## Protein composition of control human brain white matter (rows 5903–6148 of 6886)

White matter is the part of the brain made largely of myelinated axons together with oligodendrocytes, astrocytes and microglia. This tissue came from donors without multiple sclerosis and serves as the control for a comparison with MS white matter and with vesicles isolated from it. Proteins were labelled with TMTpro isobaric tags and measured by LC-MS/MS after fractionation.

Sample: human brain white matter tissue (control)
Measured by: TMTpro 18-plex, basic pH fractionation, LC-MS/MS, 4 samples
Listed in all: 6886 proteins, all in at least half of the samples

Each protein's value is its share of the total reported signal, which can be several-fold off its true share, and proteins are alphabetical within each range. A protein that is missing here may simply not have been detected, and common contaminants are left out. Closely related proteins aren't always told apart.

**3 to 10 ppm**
gene_name	name
ADCK5	Uncharacterized aarF domain-containing protein kinase 5
AGPAT1	1-acyl-sn-glycerol-3-phosphate acyltransferase alpha
AHDC1	Transcription factor Gibbin
ALOX5	Polyunsaturated fatty acid 5-lipoxygenase
ALOX5AP	Arachidonate 5-lipoxygenase-activating protein
AMOT	Angiomotin
ANO3	Anoctamin
AP4B1	AP complex subunit beta
APCS	Serum amyloid P-component
ARB2A	Cotranscriptional regulator ARB2A
ARHGAP18	Rho GTPase-activating protein 18
ARHGEF28	Rho guanine nucleotide exchange factor 28
ARID1A	AT-rich interactive domain-containing protein 1A
AVEN	Cell death regulator Aven
BACE1	Beta-secretase 1
BAG4	BAG family molecular chaperone regulator 4
BCL7B	B-cell CLL/lymphoma 7 protein family member B
BLOC1S1	Biogenesis of lysosome-related organelles complex 1 subunit 1
BLOC1S3	Biogenesis of lysosome-related organelles complex 1 subunit 3
BOD1	Biorientation of chromosomes in cell division protein 1
BOLA1	BolA-like protein 1
BOP1	Ribosome biogenesis protein BOP1
C6orf120	UPF0669 protein C6orf120
CACNA1C	Voltage-dependent L-type calcium channel subunit alpha
CASP3	Caspase-3
CASP9	Caspase-9
CCN2	CCN family member 2
CCSAP	Centriole, cilia and spindle-associated protein
CDC37L1	Hsp90 co-chaperone Cdc37-like 1
CHRNB2	Neuronal acetylcholine receptor subunit beta-2
CLN5	Bis(monoacylglycero)phosphate synthase CLN5
CLN8	Protein CLN8
CLPTM1L	Lipid scramblase CLPTM1L
CNBP	CCHC-type zinc finger nucleic acid binding protein
CNTN6	Contactin-6
COG2	Conserved oligomeric Golgi complex subunit 2
COL28A1	Collagen alpha-1(XXVIII) chain
CRABP2	Cellular retinoic acid-binding protein 2
CUEDC1	CUE domain-containing protein 1
DAPK2	Death-associated protein kinase 2
DBR1	Lariat debranching enzyme
DCAF1	DDB1- and CUL4-associated factor 1
DCAF8	DDB1- and CUL4-associated factor 8
DDX3Y	ATP-dependent RNA helicase DDX3Y
DEGS1	Sphingolipid delta(4)-desaturase DES1
DENND6B	Protein DENND6B
DHPS	Deoxyhypusine synthase
DHX57	Putative ATP-dependent RNA helicase DHX57
DMAP1	DNA methyltransferase 1-associated protein 1
DNAAF5	Dynein axonemal assembly factor 5
DNMT1	DNA (cytosine-5)-methyltransferase 1
DOHH	Deoxyhypusine hydroxylase
DPH2	2-(3-amino-3-carboxypropyl)histidine synthase subunit 2
DUSP19	Dual specificity protein phosphatase 19
DVL3	Segment polarity protein dishevelled homolog DVL-3
ECM1	Extracellular matrix protein 1
EEIG1	Early estrogen-induced gene 1 protein
EFNB3	Ephrin-B3
EFS	Embryonal Fyn-associated substrate
ELANE	Neutrophil elastase
ENC1	Ectoderm-neural cortex protein 1
ERAP2	Endoplasmic reticulum aminopeptidase 2
ERCC2	General transcription and DNA repair factor IIH helicase subunit XPD
ERCC4	DNA repair endonuclease XPF
ERG28	Ergosterol biosynthetic protein 28 homolog
ESS2	Splicing factor ESS-2 homolog
EXOC6	Exocyst complex component
FADS1	Acyl-CoA (8-3)-desaturase
FAM107A	Actin-associated protein FAM107A
FAM114A1	Protein NOXP20
FAM118B	Protein FAM118B
FAM136A	Protein FAM136A
FAM234A	Protein FAM234A
FASTKD2	FAST kinase domain-containing protein 2, mitochondrial
FBLN7	Fibulin-7
FCHSD2	F-BAR and double SH3 domains protein 2
FGD1	FYVE, RhoGEF and PH domain-containing protein 1
FLT1	Vascular endothelial growth factor receptor 1
FSTL1	Follistatin-related protein 1
FSTL4	Follistatin-related protein 4
GABRA2	GABA(A) receptor subunit alpha-2
GALNT1	Polypeptide N-acetylgalactosaminyltransferase 1
GBP2	Guanylate-binding protein 2
GCOM1	GCOM1, MYZAP-POLR2M combined locus
GNAL	Guanine nucleotide-binding protein G(olf) subunit alpha
GPN2	GPN-loop GTPase 2
GPNMB	Transmembrane glycoprotein NMB
GPR17	Uracil nucleotide/cysteinyl leukotriene receptor
GPR89B	Golgi pH regulator B
GRK5	G protein-coupled receptor kinase 5
GTF2E1	General transcription factor IIE subunit 1
GYG2	Glycogenin-2
H0YIV9	Glutamyl-tRNA(Gln) amidotransferase subunit C, mitochondrial
HCK	Tyrosine-protein kinase
HLA-DRB1	HLA class II histocompatibility antigen, DRB1 beta chain
HMG20A	High mobility group protein 20A
HPF1	Histone PARylation factor 1
HPS6	BLOC-2 complex member HPS6
HSCB	Iron-sulfur cluster co-chaperone protein HscB
HYKK	Hydroxylysine kinase
IGFBP2	Insulin-like growth factor-binding protein 2
IGHV1-3	Immunoglobulin heavy variable 1-3
IRF2BPL	Probable E3 ubiquitin-protein ligase IRF2BPL
ISLR2	Immunoglobulin superfamily containing leucine-rich repeat protein 2
ITIH3	Inter-alpha-trypsin inhibitor heavy chain H3
KANK3	KN motif and ankyrin repeat domain-containing protein 3
KAT7	Histone acetyltransferase KAT7
KCNA3	Potassium voltage-gated channel subfamily A member 3
KCNIP3	Calsenilin
KCNJ4	Inward rectifier potassium channel 4
KDELR1	ER lumen protein-retaining receptor 1
KDM3B	Lysine-specific demethylase 3B
KMT2A	Histone-lysine N-methyltransferase 2A
LENG9	Leukocyte receptor cluster member 9
LIAS	Lipoyl synthase, mitochondrial
LINGO2	Leucine-rich repeat and immunoglobulin-like domain-containing nogo receptor-interacting protein 2
LRCH3	DISP complex protein LRCH3
LRRC1	Leucine-rich repeat-containing protein 1
LRRC4	Leucine-rich repeat-containing protein 4
LRRC73	Leucine-rich repeat-containing protein 73
LRRC8C	Volume-regulated anion channel subunit LRRC8C
LRRTM1	Leucine-rich repeat transmembrane neuronal protein 1
LRWD1	Leucine-rich repeat and WD repeat-containing protein 1
LYRM9	LYR motif-containing protein 9
MAD1L1	Mitotic spindle assembly checkpoint protein MAD1
MAFG	Transcription factor MafG
MANBA	Beta-mannosidase
MAPK7	Mitogen-activated protein kinase 7
MCF2L2	Probable guanine nucleotide exchange factor MCF2L2
MEMO1	Protein MEMO1
MKLN1	Muskelin
MLH1	DNA mismatch repair protein Mlh1
MPZ	Myelin protein P0
MPZL1	Myelin protein zero-like protein 1
MRM3	rRNA methyltransferase 3, mitochondrial
MRPL53	Large ribosomal subunit protein mL53
MTHFS	5-formyltetrahydrofolate cyclo-ligase
NEDD4	HECT-type E3 ubiquitin transferase
NELFE	Negative elongation factor E
NETO2	Neuropilin and tolloid-like protein 2
NFIC	Nuclear factor 1 C-type
NMRK1	Nicotinamide riboside kinase 1
NMT2	Glycylpeptide N-tetradecanoyltransferase 2
NOTCH2	Neurogenic locus notch homolog protein 2
NPM2	Nucleoplasmin-2
NRBF2	Nuclear receptor-binding factor 2
NUCB2	Nucleobindin-2
OARD1	ADP-ribose glycohydrolase OARD1
OS9	Protein OS-9
OTULIN	Ubiquitin thioesterase otulin
PAPSS2	Bifunctional 3'-phosphoadenosine 5'-phosphosulfate synthase 2
PARP10	Poly [ADP-ribose] polymerase
PBLD	Phenazine biosynthesis-like domain-containing protein
PCNX3	Pecanex-like protein 3
PDCD11	Protein RRP5 homolog
PDHA2	Pyruvate dehydrogenase E1 component subunit alpha, testis-specific form, mitochondrial
PDLIM2	PDZ and LIM domain protein 2
PEBP4	Phosphatidylethanolamine-binding protein 4
PHACTR4	Phosphatase and actin regulator 4
PHC2	Polyhomeotic-like protein 2
PIK3R2	Phosphatidylinositol 3-kinase regulatory subunit beta
PJA2	E3 ubiquitin-protein ligase Praja-2
PKN2	Serine/threonine-protein kinase N2
PLA2G4A	Cytosolic phospholipase A2
PLPPR4	2-lysophosphatidate phosphatase PLPPR4
PLRG1	Pleiotropic regulator 1
PLS1	Plastin-1
POLR1C	DNA-directed RNA polymerases I and III subunit RPAC1
PPIG	Peptidyl-prolyl cis-trans isomerase G
PPP1R10	Serine/threonine-protein phosphatase 1 regulatory subunit 10
PPP1R3G	Protein phosphatase 1 regulatory subunit 3G
PRKD1	Serine/threonine-protein kinase
PRRC2B	Protein PRRC2B
PTPDC1	Protein tyrosine phosphatase domain-containing protein 1
PXMP2	Peroxisomal membrane protein 2
PYROXD2	Pyridine nucleotide-disulfide oxidoreductase domain-containing protein 2
RASIP1	Ras-interacting protein 1
RBBP5	Retinoblastoma-binding protein 5
RBFOX1	RNA binding protein fox-1 homolog 1
RETN	Resistin
RIF1	Telomere-associated protein RIF1
RNF112	RING finger protein 112
RNF130	E3 ubiquitin-protein ligase RNF130
RPL7L1	60S ribosomal protein L7-like 1
RRP9	U3 small nucleolar RNA-interacting protein 2
RSF1	Remodeling and spacing factor 1
S100A9	Protein S100-A9
SCG5	C-terminal peptide
SCGN	Secretagogin
SELENOM	Selenoprotein M
SEMA3C	Semaphorin-3C
SEMA4F	Semaphorin-4F
SF3B5	Splicing factor 3B subunit 5
SHD	SH2 domain-containing adapter protein D
SIGMAR1	Sigma non-opioid intracellular receptor 1
SLC16A3	Monocarboxylate transporter 4
SLC23A2	Solute carrier family 23 member 2
SLC27A6	Long-chain fatty acid transport protein 6
SLC38A1	Sodium-coupled neutral amino acid symporter 1
SLC39A10	Zinc transporter ZIP10
SLFN5	Schlafen family member 5
SLITRK4	SLIT and NTRK-like protein 4
SLITRK5	SLIT and NTRK-like protein 5
SMARCD3	SWI/SNF-related matrix-associated actin-dependent regulator of chromatin subfamily D member 3
SMIM13	Small integral membrane protein 13
SMNDC1	Survival of motor neuron-related-splicing factor 30
SNRPB2	U2 small nuclear ribonucleoprotein B''
SPCS2	Microsomal signal peptidase 25 kDa subunit
SPNS1	Protein spinster homolog 1
SREK1	Splicing regulatory glutamine/lysine-rich protein 1
SRSF2	Serine/arginine-rich splicing factor 2
SSX2IP	Afadin- and alpha-actinin-binding protein
STEAP3	Metalloreductase STEAP3
STK3	Serine/threonine-protein kinase 3
TACC2	Transforming acidic coiled-coil-containing protein 2
TAF7	Transcription initiation factor TFIID subunit 7
TBC1D12	TBC1 domain family member 12
TFEB	Transcription factor EB
THOC6	THO complex subunit 6
TMCO1	Calcium load-activated calcium channel
TMEFF2	Tomoregulin-2
TMEM192	Transmembrane protein 192
TMUB1	Transmembrane and ubiquitin-like domain-containing protein 1
TRAK1	Trafficking kinesin-binding protein 1
TRAPPC13	Trafficking protein particle complex subunit 13
TRAPPC14	Trafficking protein particle complex subunit 14
TRIM21	E3 ubiquitin-protein ligase TRIM21
TRMT1L	tRNA (guanine(27)-N(2))-dimethyltransferase
TSPAN14	Tetraspanin
TSR2	Pre-rRNA-processing protein TSR2 homolog
TTC28	Tetratricopeptide repeat protein 28
TUBGCP4	Gamma-tubulin complex component 4
TUBGCP5	Gamma-tubulin complex component 5
TXNIP	Thioredoxin-interacting protein
UBASH3B	Ubiquitin-associated and SH3 domain-containing protein B
UBE2B	Ubiquitin-conjugating enzyme E2 B
UBE2D1	Ubiquitin-conjugating enzyme E2 D1
UBE2G1	Ubiquitin-conjugating enzyme E2 G1
UBXN2B	UBX domain-containing protein 2B
UTP4	U3 small nucleolar RNA-associated protein 4 homolog
VASH1	Tubulinyl-Tyr carboxypeptidase 1
VWA5B2	von Willebrand factor A domain-containing protein 5B2
WWC1	Protein KIBRA
XIAP	E3 ubiquitin-protein ligase XIAP
YAP1	Transcriptional coactivator YAP1
YOD1	Ubiquitin thioesterase OTU1